== Effect of 3% ethanol on Bacillus subtilis PY79 with stop codons in rsbRA and rsbS and other stressosome genes deleted (rows 1–472 of 945) ==

This Bacillus subtilis PY79 strain lacks all stressosome proteins, but RsbRA and RsbS are blocked by early stop codons rather than deleted, leaving the downstream genes of the sigma-B operon in their normal context. Cells were exposed to 3% ethanol for 60 minutes and compared with untreated cells, to test whether ethanol can trigger the sigma-B stress response without the stressosome. The response was still strongly induced, contrary to the usual account that the stressosome is required.

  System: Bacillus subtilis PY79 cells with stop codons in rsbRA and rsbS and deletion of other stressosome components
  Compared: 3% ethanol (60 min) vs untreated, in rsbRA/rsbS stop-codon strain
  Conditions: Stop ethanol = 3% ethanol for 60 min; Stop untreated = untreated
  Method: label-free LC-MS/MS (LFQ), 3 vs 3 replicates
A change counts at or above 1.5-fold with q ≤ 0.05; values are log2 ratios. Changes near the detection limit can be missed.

Of 1630 proteins tested, 540 were higher and 405 lower in “Stop ethanol” than in “Stop untreated”.

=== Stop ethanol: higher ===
Gene	Description	Log2 ratio	Replicates agreeing
gsiB	Glucose starvation-inducible protein B	+13.2	3/3
ohrB	Organic hydroperoxide resistance protein OhrB	+11.8	3/3
yfkM	General stress protein 18	+10.2	3/3
gspA	General stress protein A	+9.2	3/3
yjgC	Probable oxidoreductase YjgC	+8.3	3/3
oxdC	Oxalate decarboxylase OxdC	+8.2	3/3
yjbC	Putative acetyltransferase YjbC	+6.9	3/3
acsA	Acetyl-coenzyme A synthetase	+6.5	3/3
rpmE2	Large ribosomal subunit protein bL31B	+6.2	3/3
ctc	General stress protein Ctc	+5.8	3/3
ytzB	Uncharacterized protein YtzB	+5.6	3/3
yvyD	Ribosome hibernation promotion factor	+5.5	3/3
ykvS	Uncharacterized protein YkvS	+5.2	3/3
iolW	scyllo-inositol 2-dehydrogenase (NADP(+)) IolW	+4.9	3/3
dps	General stress protein 20U	+4.9	3/3
spoVS	Stage V sporulation protein S	+4.9	3/3
yjzH	Uncharacterized protein YjzH	+4.8	3/3
nadK2	NAD kinase 2	+4.6	3/3
yukJ	Uncharacterized protein YukJ	+4.6	3/3
ytxH	Uncharacterized protein YtxH	+4.5	3/3
groES	Co-chaperonin GroES	+4.3	3/3
yxiE	Universal stress protein YxiE	+4.3	3/3
yhfF	Uncharacterized protein YhfF	+4.3	3/3
ywrF	Uncharacterized protein YwrF	+4.3	3/3
ywcH	Uncharacterized protein YwcH	+4.2	3/3
ydhK	Uncharacterized protein YdhK	+3.9	3/3
rsbV	Anti-sigma-B factor antagonist	+3.8	3/3
brxC	Monothiol bacilliredoxin BrxC	+3.7	3/3
padC	Phenolic acid decarboxylase PadC	+3.5	3/3
liaH	Protein LiaH	+3.5	3/3
gabD	Succinate-semialdehyde dehydrogenase [NADP(+)]	+3.5	3/3
yjcH	Uncharacterized protein YjcH	+3.5	3/3
yqkE	Uncharacterized protein YqkE	+3.4	3/3
yuaE	Uncharacterized protein YuaE	+3.4	3/3
ytxG	UPF0478 protein YtxG	+3.3	3/3
yhaH	Uncharacterized membrane protein YhaH	+3.3	3/3
yfmJ	Putative NADP-dependent oxidoreductase YfmJ	+3.3	3/3
nfeD1	Membrane protein NfeD1b	+3.3	3/3
ytmB	Uncharacterized protein YtmB	+3.2	3/3
yitW	Fe-S protein maturation auxiliary factor YitW	+3.2	3/3
citB	Aconitate hydratase A	+3.2	3/3
yhfP	Putative quinone oxidoreductase YhfP	+3.1	3/3
yisK	Oxaloacetate tautomerase YisK	+3.1	3/3
ytkL	UPF0173 metal-dependent hydrolase YtkL	+3.1	3/3
ytkK	Putative oxidoreductase YtkK	+3.1	3/3
ydjO	Uncharacterized protein YdjO	+3.0	3/3
yneT	Uncharacterized protein YneT	+3.0	3/3
yozE	UPF0346 protein YozE	+2.9	3/3
rsbX	Phosphoserine phosphatase RsbX	+2.9	3/3
mcsB	Protein-arginine kinase	+2.9	3/3
hmoB	Heme-degrading monooxygenase HmoB	+2.9	3/3
rsbW	Serine-protein kinase RsbW	+2.9	3/3
yuxL	Uncharacterized peptidase YuxL	+2.9	3/3
yrzL	UPF0297 protein YrzL	+2.8	3/3
citZ	Citrate synthase 2	+2.8	3/3
katA	Vegetative catalase	+2.8	3/3
cspD	Cold shock protein CspD	+2.8	3/3
yhfK	Uncharacterized sugar epimerase YhfK	+2.8	3/3
spo0M	Sporulation-control protein spo0M	+2.8	3/3
nrgB	Nitrogen regulatory PII-like protein	+2.8	3/3
mcsA	Protein-arginine kinase activator protein	+2.8	3/3
yceC	Stress response protein SCP2	+2.7	3/3
sigB	RNA polymerase sigma-B factor	+2.7	3/3
yteJ	Uncharacterized membrane protein YteJ	+2.7	3/3
clpC	Negative regulator of genetic competence ClpC/MecB	+2.7	3/3
dhaS	Putative aldehyde dehydrogenase DhaS	+2.7	3/3
floT	Flotillin-like protein FloT	+2.6	3/3
bacG	NADPH-dependent reductase BacG	+2.6	3/3
yvyI	Putative mannose-6-phosphate isomerase YvyI	+2.6	3/3
ypzJ	Uncharacterized protein YpzJ	+2.6	3/3
yceE	Uncharacterized protein YceE	+2.6	3/3
tpx	Thiol peroxidase	+2.6	3/3
iolS	Aldo-keto reductase IolS	+2.6	3/3
pepF	Oligopeptidase PepF	+2.5	3/3
nfrA1	FMN reductase (NADPH)	+2.5	3/3
yyzM	Uncharacterized protein YyzM	+2.5	3/3
yvaG	Uncharacterized oxidoreductase YvaG	+2.5	3/3
yhfE	Putative aminopeptidase YhfE	+2.4	3/3
yraA	Putative cysteine protease YraA	+2.4	3/3
yxjI	Uncharacterized protein YxjI	+2.4	3/3
msrB	Peptide methionine sulfoxide reductase MsrB	+2.4	3/3
ytpA	Phospholipase YtpA	+2.4	3/3
crh	HPr-like protein Crh	+2.4	3/3
yfjT	Uncharacterized protein YfjT	+2.4	3/3
groEL	Chaperonin GroEL	+2.4	3/3
yceD	General stress protein 16U	+2.4	3/3
msrA	Peptide methionine sulfoxide reductase MsrA	+2.3	3/3
trxA	Thioredoxin	+2.3	3/3
yvgN	Glyoxal reductase	+2.3	3/3
sodA	Superoxide dismutase [Mn]	+2.3	3/3
yjbI	Group 2 truncated hemoglobin YjbI	+2.3	3/3
yueH	Uncharacterized protein YueH	+2.3	3/3
ydjF	Phage shock protein A homolog	+2.3	3/3
pyrAB	Carbamoyl phosphate synthase pyrimidine-specific large chain	+2.3	3/3
yfhJ	Uncharacterized protein YfhJ	+2.2	3/3
ywaC	GTP pyrophosphokinase YwaC	+2.2	3/3
sucC	Succinate--CoA ligase [ADP-forming] subunit beta	+2.2	3/3
yhxA	Uncharacterized aminotransferase YhxA	+2.2	3/3
dltE	Uncharacterized oxidoreductase DltE	+2.2	3/3
mdh	Malate dehydrogenase	+2.2	3/3
galM	Aldose 1-epimerase	+2.2	3/3
yqkF	Uncharacterized oxidoreductase YqkF	+2.2	3/3
yjcG	Putative phosphoesterase YjcG	+2.2	3/3
ypiB	UPF0302 protein YpiB	+2.2	3/3
ydjG	Uncharacterized protein YdjG	+2.2	3/3
pgl	6-phosphogluconolactonase	+2.2	3/3
icd	Isocitrate dehydrogenase [NADP]	+2.2	3/3
yeeF	Toxin YeeF	+2.1	2/2
yhcX	Probable hydrolase YhcX	+2.1	3/3
ypbS	Uncharacterized protein YpbS	+2.1	3/3
ahpC	Alkyl hydroperoxide reductase C	+2.1	3/3
pyrAA	Carbamoyl phosphate synthase pyrimidine-specific small chain	+2.1	3/3
pstS	Phosphate-binding protein PstS	+2.1	3/3
yugJ	Probable NADH-dependent butanol dehydrogenase 1	+2.1	3/3
galT	Galactose-1-phosphate uridylyltransferase	+2.1	3/3
hbs	DNA-binding protein HU 1	+2.1	3/3
ytwF	Putative sulfurtransferase YtwF	+2.1	3/3
mecA	Adapter protein MecA 1	+2.1	3/3
clpP	ATP-dependent Clp protease proteolytic subunit	+2.1	3/3
htrB	Serine protease Do-like HtrB	+2.1	3/3
ydbT	UPF0699 transmembrane protein YdbT	+2.0	3/3
pepT	Peptidase T	+2.0	3/3
yqiS	Probable phosphate butyryltransferase	+2.0	3/3
ywhB	2-hydroxymuconate tautomerase	+2.0	3/3
ygaC	Nucleoside triphosphate/diphosphate phosphatase	+2.0	3/3
ypfD	Small ribosomal subunit protein bS1 homolog	+2.0	3/3
yjoA	Uncharacterized protein YjoA	+2.0	3/3
namA	NADPH dehydrogenase	+2.0	3/3
acpA	Acyl carrier protein	+2.0	3/3
wprA	Cell wall-associated protease	+2.0	3/3
mrgA	Metalloregulation DNA-binding stress protein	+2.0	3/3
yocH	Cell wall-binding protein YocH	+2.0	3/3
pdhI	Pyruvate dehydrogenase inhibitor	+2.0	3/3
flgM	Negative regulator of flagellin synthesis	+2.0	3/3
ylbA	Uncharacterized protein YlbA	+1.9	3/3
azr	FMN-dependent NADPH-azoreductase	+1.9	3/3
abrB	Transition state regulatory protein AbrB	+1.9	3/3
yaaN	Uncharacterized protein YaaN	+1.9	3/3
spoVG	Putative septation protein SpoVG	+1.9	3/3
yqiK	Uncharacterized protein YqiK	+1.9	3/3
yxlC	Uncharacterized protein YxlC	+1.9	3/3
yaaK	Nucleoid-associated protein YaaK	+1.9	3/3
ilvA	L-threonine dehydratase biosynthetic IlvA	+1.9	3/3
rqcP	RQC P-site tRNA stabilizing factor	+1.9	3/3
gpsB	Cell cycle protein GpsB	+1.8	3/3
nagB	Glucosamine-6-phosphate deaminase 1	+1.8	3/3
fer	Ferredoxin	+1.8	3/3
ynzC	UPF0291 protein YnzC	+1.8	3/3

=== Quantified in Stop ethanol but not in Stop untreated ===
Symbol	Name	Replicates detected
yflT	General stress protein 17M	3/3
ybyB	Uncharacterized protein YbyB	3/3
ydaG	General stress protein 26	3/3
ydaD	General stress protein 39	3/3
ysnF	Stress response protein YsnF	3/3
yhdN	Aldo-keto reductase YhdN	3/3
yfkI	Uncharacterized protein YfkI	3/3
yhdF	Uncharacterized oxidoreductase YhdF	3/3
ydbD	Manganese catalase	3/3
katE	Catalase-2	3/3
yflH	Uncharacterized protein YflH	3/3
ycdF	Glucose 1-dehydrogenase 2	3/3
ytzE	Uncharacterized HTH-type transcriptional regulator YtzE	3/3
nhaX	Stress response protein NhaX	3/3
yjgD	Uncharacterized protein YjgD	3/3
yocK	General stress protein 16O	3/3
mgsR	Regulatory protein MgsR	3/3
ydaT	Uncharacterized protein YdaT	3/3
yhxD	Uncharacterized oxidoreductase YhxD	3/3
yxbG	Uncharacterized oxidoreductase YxbG	3/3
yppF	Uncharacterized protein YppF	3/3
yycD	Uncharacterized protein YycD	3/3
ykgA	Uncharacterized protein YkgA	3/3
ykzI	Uncharacterized protein YkzI	3/3
yfhM	AB hydrolase superfamily protein YfhM	3/3
yugU	UPF0047 protein YugU	3/3
hisB	Imidazoleglycerol-phosphate dehydratase	3/3
yxaB	General stress protein 30	3/3
aldY	Putative aldehyde dehydrogenase AldY	3/3
csbC	Probable metabolite transport protein CsbC	3/3
ymzA	Uncharacterized protein YmzA	3/3
yktA	UPF0223 protein YktA	3/3
ywsA	Uncharacterized protein YwsA	3/3
ymzB	Uncharacterized protein YmzB	3/3
katX	Catalase X	3/3
ftsW	Probable peptidoglycan glycosyltransferase FtsW	3/3
ywjC	Uncharacterized protein YwjC	3/3
ribT	Protein RibT	3/3
ywtG	Putative metabolite transport protein YwtG	3/3
yjgB	Uncharacterized protein YjgB	3/3
ygxB	Uncharacterized protein YgxB	3/3
cccB	Cytochrome c-551	3/3
ycdG	Probable oligo-1,6-glucosidase 2	3/3
yuzH	Uncharacterized protein YuzH	3/3
yxnA	Uncharacterized oxidoreductase YxnA	3/3
racX	Broad specificity amino-acid racemase RacX	3/3
nnrD	ADP-dependent (S)-NAD(P)H-hydrate dehydratase	3/3
yhcM	Uncharacterized protein YhcM	3/3
fosB	Metallothiol transferase FosB	3/3
ywnF	Uncharacterized protein YwnF	3/3
acyP	Acylphosphatase	3/3
yocB	Uncharacterized protein YocB	3/3
yqhB	UPF0053 protein YqhB	3/3
ipi	Intracellular proteinase inhibitor	3/3
rsoA	Sigma-O factor regulatory protein RsoA	3/3
yfhF	Epimerase family protein YfhF	3/3
yoaF	Uncharacterized protein YoaF	3/3
hisI	Histidine biosynthesis bifunctional protein HisIE	3/3
ydaC	Uncharacterized methyltransferase YdaC	3/3
hisG	ATP phosphoribosyltransferase	3/3
hisZ	ATP phosphoribosyltransferase regulatory subunit	3/3
yuaI	Uncharacterized N-acetyltransferase YuaI	3/3
yxlJ	Putative 3-methyladenine DNA glycosylase	3/3
yugE	Uncharacterized protein YugE	3/3
yrzF	Putative serine/threonine-protein kinase YrzF	3/3
yczO	Uncharacterized protein YczO	3/3
yuzD	Putative disulfide oxidoreductase YuzD	3/3
yfhD	Uncharacterized protein YfhD	3/3
yumB	NADH dehydrogenase-like protein YumB	3/3
sigO	RNA polymerase sigma factor SigO	3/3
cadA	Cadmium, zinc and cobalt-transporting ATPase	3/3
ythP	Uncharacterized ABC transporter ATP-binding protein YthP	3/3
malS	NAD-dependent malic enzyme 3	3/3
sspE	Small, acid-soluble spore protein gamma-type	3/3
ypbG	Uncharacterized protein YpbG	3/3
ynzL	Uncharacterized protein YnzL	3/3
hisD	Histidinol dehydrogenase	3/3
yerD	Glutamate synthase large subunit-like protein YerD	3/3
iolX	scyllo-inositol 2-dehydrogenase (NAD(+))	3/3
yhaA	Putative amidohydrolase YhaA	3/3
sspB	Small, acid-soluble spore protein B	3/3
corA	Magnesium transport protein CorA	3/3
ycgJ	Uncharacterized methyltransferase YcgJ	3/3
spoIIQ	Stage II sporulation protein Q	3/3
yfiB	Uncharacterized ABC transporter ATP-binding protein YfiB	3/3
spoIIAA	Anti-sigma F factor antagonist	3/3
glcD	Glycolate oxidase subunit GlcD	3/3
ycsN	Uncharacterized oxidoreductase YcsN	3/3
yunG	Uncharacterized protein YunG	3/3
ydhI	Uncharacterized protein YdhI	3/3
ilvB	Acetolactate synthase large subunit	3/3
leuB	3-isopropylmalate dehydrogenase	3/3
pyrF	Orotidine 5'-phosphate decarboxylase	3/3
bmrR	Multidrug-efflux transporter 1 regulator	3/3
yccK	Uncharacterized oxidoreductase YccK	3/3
yyaL	Uncharacterized protein YyaL	3/3
leuC	3-isopropylmalate dehydratase large subunit	3/3
nsrR	HTH-type transcriptional regulator NsrR	3/3
yycR	Glutathione-independent formaldehyde dehydrogenase	3/3
ydbA	Uncharacterized protein YdbA	3/3
citR	HTH-type transcriptional regulator CitR	3/3
leuA	2-isopropylmalate synthase	3/3
yceB	Uncharacterized protein YceB	3/3
paiA	Spermidine/spermine N(1)-acetyltransferase	3/3

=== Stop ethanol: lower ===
Gene name	Protein	Log2 ratio	Replicates agreeing
ltaS2	Lipoteichoic acid synthase 2	-4.5	3/3
ggaB	Minor teichoic acid biosynthesis protein GgaB	-3.1	3/3
sul	Dihydropteroate synthase	-2.7	3/3
manP	PTS system mannose-specific EIIBCA component	-2.7	3/3
ugtP	Processive diacylglycerol beta-glucosyltransferase	-2.6	3/3
trhO	tRNA uridine(34) hydroxylase	-2.5	3/3
dltA	D-alanine--D-alanyl carrier protein ligase	-2.3	3/3
yobI	Uncharacterized membrane protein YobI	-2.3	2/2
yqeG	Probable phosphatase YqeG	-2.2	3/3
ydiP	Type II methyltransferase M2.BsuMI	-2.2	3/3
yqzD	Uncharacterized protein YqzD	-2.1	3/3
mcpB	Methyl-accepting chemotaxis protein McpB	-2.1	3/3
ypuI	Uncharacterized protein YpuI	-2.0	2/2
tseB	Probable cell wall elongation regulator TseB	-2.0	2/2
yxkC	Uncharacterized protein YxkC	-1.9	3/3
xpt	Xanthine phosphoribosyltransferase	-1.9	3/3
glpT	Glycerol-3-phosphate transporter	-1.9	3/3
licH	Probable 6-phospho-beta-glucosidase	-1.8	3/3
ydjN	Uncharacterized protein YdjN	-1.8	3/3
mtlA	PTS system mannitol-specific EIICB component	-1.8	3/3
yclF	Uncharacterized transporter YclF	-1.7	2/2
yfmQ	Uncharacterized protein YfmQ	-1.7	3/3
rlmN	Probable dual-specificity RNA methyltransferase RlmN	-1.7	3/3
yukB	ESX secretion system protein YukB	-1.7	2/2
thyA2	Thymidylate synthase 2	-1.7	2/2
pbpD	Penicillin-binding protein 4	-1.6	3/3
nfo	Probable endonuclease 4	-1.6	3/3
asnB	Asparagine synthetase [glutamine-hydrolyzing] 1	-1.6	3/3
yueB	ESX secretion system protein YueB	-1.6	2/2
trhP1	tRNA hydroxylation protein P1	-1.6	3/3
ywgA	Uncharacterized protein YwgA	-1.5	2/2
plsY	Glycerol-3-phosphate acyltransferase	-1.5	3/3
efeM	Iron uptake system component EfeM	-1.5	3/3
qoxA	Quinol oxidase subunit 2	-1.5	3/3
glmS	Glutamine--fructose-6-phosphate aminotransferase [isomerizing]	-1.4	3/3
fabZ	3-hydroxyacyl-[acyl-carrier-protein] dehydratase FabZ	-1.4	3/3
atpF	ATP synthase subunit b	-1.4	3/3
qoxB	Quinol oxidase subunit 1	-1.4	3/3
ywzC	UPF0741 protein YwzC	-1.4	3/3
argG	Argininosuccinate synthase	-1.4	3/3
spoIIIE	DNA translocase SpoIIIE	-1.4	2/2
yfkA	Putative protein YfkA	-1.4	3/3
wapI	Immunity protein WapI	-1.4	3/3
secY	Protein translocase subunit SecY	-1.4	3/3
mneP	Manganese efflux system protein MneP	-1.3	2/2
yclQ	Petrobactin-binding protein YclQ	-1.3	3/3
ycgT	Ferredoxin--NADP reductase 1	-1.3	3/3
ylbF	Regulatory protein YlbF	-1.3	3/3
speB	Agmatinase	-1.3	3/3
prkC	Serine/threonine-protein kinase PrkC	-1.3	3/3
alsT	Amino-acid carrier protein AlsT	-1.3	3/3
ytrF	ABC transporter permease YtrF	-1.3	3/3
ywjA	Uncharacterized ABC transporter ATP-binding protein YwjA	-1.3	2/2
mgtE	Magnesium transporter MgtE	-1.3	3/3
motA	Motility protein A	-1.3	3/3
mdtP	Multidrug transporter protein MdtP	-1.3	3/3
mtaB	Threonylcarbamoyladenosine tRNA methylthiotransferase MtaB	-1.3	3/3
yvaV	Putative HTH-type transcriptional regulator YvaV	-1.2	2/2
mutY	Adenine DNA glycosylase	-1.2	3/3
fabI	Enoyl-[acyl-carrier-protein] reductase [NADH] FabI	-1.2	3/3
ptsG	PTS system glucose-specific EIICBA component	-1.2	3/3
mtlD	Mannitol-1-phosphate 5-dehydrogenase	-1.2	3/3
mleN	Malate-2H(+)/Na(+)-lactate antiporter	-1.2	3/3
nrdF	Ribonucleoside-diphosphate reductase subunit beta	-1.2	3/3
ftsX	Cell division protein FtsX	-1.2	3/3
murAA	UDP-N-acetylglucosamine 1-carboxyvinyltransferase 1	-1.2	3/3
ytrB	ABC transporter ATP-binding protein YtrB	-1.2	3/3
ydiO	Type II methyltransferase M1.BsuMI	-1.2	3/3
yxeB	Iron(3+)-hydroxamate-binding protein YxeB	-1.2	3/3
yqeM	Putative methyltransferase YqeM	-1.2	2/2
tagG	Teichoic acid translocation permease protein TagG	-1.2	3/3
yfiY	Probable siderophore-binding lipoprotein YfiY	-1.2	3/3
misCA	Membrane protein insertase MisCA	-1.2	3/3
ltaS1	Lipoteichoic acid synthase 1	-1.2	3/3
rplP	Large ribosomal subunit protein uL16	-1.2	3/3
ywnC	Uncharacterized protein YwnC	-1.1	3/3
cutJ	Copper transport protein CutJ	-1.1	3/3
yckB	Probable ABC transporter extracellular-binding protein YckB	-1.1	3/3
proI	Pyrroline-5-carboxylate reductase 2	-1.1	3/3
yhgE	Uncharacterized protein YhgE	-1.1	3/3
ydgH	Putative membrane protein YdgH	-1.1	2/2
yxaI	Uncharacterized protein YxaI	-1.1	3/3
dltD	Protein DltD	-1.1	3/3
murD	UDP-N-acetylmuramoylalanine--D-glutamate ligase	-1.1	3/3
yeeB	Putative ATP-dependent helicase YeeB	-1.1	3/3
cutI	Copper-binding protein CutI	-1.1	3/3
trmD	tRNA (guanine-N(1)-)-methyltransferase	-1.1	3/3
yhfQ	Putative ABC transporter substrate-binding lipoprotein YhfQ	-1.1	3/3
rpoC	DNA-directed RNA polymerase subunit beta'	-1.1	3/3
dinG	3'-5' exonuclease DinG	-1.1	3/3
rbsC	Ribose import permease protein RbsC	-1.1	2/2
nrdE	Ribonucleoside-diphosphate reductase subunit alpha	-1.1	3/3
yxiF	Uncharacterized protein YxiF	-1.1	3/3
dacA	D-alanyl-D-alanine carboxypeptidase DacA	-1.1	3/3
mreC	Cell shape-determining protein MreC	-1.1	3/3
ycdA	Uncharacterized lipoprotein YcdA	-1.1	3/3
srfAC	Surfactin synthase subunit 3	-1.1	3/3
sepF	Cell division protein SepF	-1.1	3/3
trhP2	tRNA hydroxylation protein P2	-1.1	3/3
mcpA	Methyl-accepting chemotaxis protein McpA	-1.1	3/3
yddR	UPF0173 protein YddR	-1.1	2/2
pbpA	Penicillin-binding protein 2A	-1.0	3/3
znuA	High-affinity zinc uptake system protein ZnuA	-1.0	3/3
yfmC	Fe(3+)-citrate-binding protein YfmC	-1.0	3/3
ypvA	Probable ATP-dependent helicase YpvA	-1.0	3/3
rplM	Large ribosomal subunit protein uL13	-1.0	3/3
yvbJ	Uncharacterized membrane protein YvbJ	-1.0	3/3
murG	UDP-N-acetylglucosamine--N-acetylmuramyl-(pentapeptide) pyrophosphoryl-undecaprenol N-acetylglucosamine transferase	-1.0	3/3
gltT	Proton/sodium-glutamate symport protein	-1.0	3/3
fabHB	Beta-ketoacyl-[acyl-carrier-protein] synthase III 2	-1.0	3/3
queC	7-cyano-7-deazaguanine synthase	-1.0	3/3
yvrC	Uncharacterized ABC transporter substrate-binding lipoprotein YvrC	-1.0	3/3
rpsL	Small ribosomal subunit protein uS12	-1.0	3/3
yqeH	Uncharacterized protein YqeH	-1.0	3/3
treP	PTS system trehalose-specific EIIBC component	-1.0	3/3
pgsA	CDP-diacylglycerol--glycerol-3-phosphate 3-phosphatidyltransferase	-1.0	3/3
ybcF	Putative carbonic anhydrase-like protein YbcF	-1.0	2/2
tsaD	tRNA N6-adenosine threonylcarbamoyltransferase	-1.0	3/3
tagV	Polyisoprenyl-teichoic acid--peptidoglycan teichoic acid transferase TagV	-1.0	3/3
rocG	Catabolic NAD-specific glutamate dehydrogenase RocG	-1.0	3/3
coaX	Type III pantothenate kinase	-1.0	3/3
menF	Isochorismate synthase MenF	-1.0	3/3
resE	Sensor histidine kinase ResE	-1.0	3/3
metQ	Methionine-binding lipoprotein MetQ	-1.0	3/3
tagH	Teichoic acids export ATP-binding protein TagH	-1.0	3/3
yxaF	Uncharacterized HTH-type transcriptional regulator YxaF	-1.0	3/3
speE	Polyamine aminopropyltransferase	-1.0	3/3
guaA	GMP synthase [glutamine-hydrolyzing]	-1.0	3/3
cheV	Chemotaxis protein CheV	-1.0	3/3
dctA	C4-dicarboxylate transport protein	-1.0	2/2
glpD	Aerobic glycerol-3-phosphate dehydrogenase	-1.0	3/3
racE	Glutamate racemase 1	-0.9	3/3
glpP	Glycerol uptake operon antiterminator regulatory protein	-0.9	3/3
rplF	Large ribosomal subunit protein uL6	-0.9	3/3
yqhL	Uncharacterized protein YqhL	-0.9	3/3
rplB	Large ribosomal subunit protein uL2	-0.9	3/3
ybxB	Uncharacterized protein YbxB	-0.9	2/2
rbsB	Ribose import binding protein RbsB	-0.9	3/3
tagF	Teichoic acid poly(glycerol phosphate) polymerase	-0.9	3/3
rbsA	Ribose import ATP-binding protein RbsA	-0.9	3/3
speA	Arginine decarboxylase	-0.9	3/3
uppS	Isoprenyl transferase	-0.9	3/3
znuC	High-affinity zinc uptake system ATP-binding protein ZnuC	-0.9	2/2
ldh	L-lactate dehydrogenase	-0.9	3/3
scpB	Segregation and condensation protein B	-0.9	3/3
metN	Methionine import ATP-binding protein MetN	-0.9	3/3
ynbB	Uncharacterized protein YnbB	-0.9	3/3
ponA	Penicillin-binding protein 1A/1B	-0.9	3/3

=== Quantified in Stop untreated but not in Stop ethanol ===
Gene	Protein name	Replicates detected
ypcP	5'-3' exonuclease	3/3
maa	Probable maltose O-acetyltransferase	3/3
pit	Probable low-affinity inorganic phosphate transporter	3/3
speH	S-adenosylmethionine decarboxylase proenzyme	3/3
gamA	Glucosamine-6-phosphate deaminase 2	3/3
yutK	Uncharacterized transporter YutK	3/3
bmr3	Multidrug resistance protein 3	3/3
rbsR	Ribose operon repressor	3/3
rulQ	RNA-binding protein YlxQ	3/3
ykuN	Probable flavodoxin 1	3/3
ctaB2	Protoheme IX farnesyltransferase 2	3/3
lnrK	Transcriptional regulatory protein LnrK	3/3
yocD	Putative carboxypeptidase YocD	3/3
ycsD	Uncharacterized protein YcsD	3/3
yxkD	UPF0750 membrane protein YxkD	3/3
ydeM	Uncharacterized protein YdeM	3/3
yqfW	Putative nucleotidase YqfW	3/3
recQ	ATP-dependent DNA helicase RecQ	3/3
ycnB	Uncharacterized MFS-type transporter YcnB	3/3
ymfC	Uncharacterized HTH-type transcriptional regulator YmfC	3/3
mrpA	Na(+)/H(+) antiporter subunit A	3/3
fliL	Flagellar protein FliL	3/3
yqxJ	Uncharacterized protein YqxJ	3/3
tcyB	L-cystine transport system permease protein TcyB	3/3
yvrP	Putative efflux system protein YvrP	3/3
gamR	HTH-type transcriptional repressor GamR	3/3
ywrC	Uncharacterized HTH-type transcriptional regulator YwrC	3/3
tcyP	L-cystine uptake protein TcyP	3/3
yshE	UPF0719 transmembrane protein YshE	3/3
ywqB	Uncharacterized protein YwqB	3/3
ctaA	Heme A synthase	3/3
ywcC	Uncharacterized HTH-type transcriptional regulator YwcC	3/3
queG	Epoxyqueuosine reductase	3/3
mrpG	Na(+)/H(+) antiporter subunit G	3/3
yycI	Two-component system WalR/WalK regulatory protein YycI	3/3
ybfK	Carboxylesterase YbfK	3/3
tagA	N-acetylglucosaminyldiphosphoundecaprenol N-acetyl-beta-D-mannosaminyltransferase	3/3
tlpB	Methyl-accepting chemotaxis protein TlpB	3/3
yfjD	Uncharacterized lipoprotein YfjD	3/3
ybzH	Uncharacterized HTH-type transcriptional regulator YbzH	3/3
yvyF	Uncharacterized protein YvyF	3/3
fni	Isopentenyl-diphosphate delta-isomerase	3/3
nucA	DNA-entry nuclease	3/3
exoA	Exodeoxyribonuclease	3/3
ktrA	Ktr system potassium uptake protein A	3/3
dnaB	Replicative helicase loading/DNA remodeling protein DnaB	3/3
ykyA	Uncharacterized lipoprotein YkyA	3/3
yqbC	Uncharacterized protein YqbC	3/3
recU	Holliday junction resolvase RecU	3/3
yvcP	Uncharacterized transcriptional regulatory protein YvcP	3/3
gntR	Gluconate operon transcriptional repressor	3/3
dabA	Probable inorganic carbon transporter subunit DabA	3/3
ccrZ	Cell cycle regulator CcrZ	3/3
rnhA	14.7 kDa ribonuclease H-like protein	3/3
ywqI	Protein YwqI	3/3
oppC	Oligopeptide transport system permease protein OppC	3/3
sat	Sulfate adenylyltransferase	3/3
yybG	Uncharacterized protein YybG	3/3
tdh	L-threonine 3-dehydrogenase	3/3
yeaD	Uncharacterized protein YeaD	3/3
yqjA	Uncharacterized protein YqjA	3/3
flgC	Flagellar basal-body rod protein FlgC	3/3
malK	Sensor histidine kinase MalK	3/3
yplP	Putative sigma L-dependent transcriptional regulator YplP	3/3
ypeP	Uncharacterized protein YpeP	3/3
rapD	Regulatory protein RapD	3/3
yjcM	Uncharacterized protein YjcM	3/3
melR	HTH-type transcriptional repressor MelR	3/3
yvaF	Uncharacterized HTH-type transcriptional regulator YvaF	3/3
gluP	Rhomboid protease GluP	3/3
ycbL	Uncharacterized transcriptional regulatory protein YcbL	3/3
iolE	Inosose dehydratase	3/3

General stress proteins under sigma-B control, such as GsiB, OhrB, GspA, Ctc and Dps, rise very strongly, and the sigma-B pathway component RsbV itself increases. Teichoic acid synthesis enzymes such as LtaS2, GgaB and DltA decrease.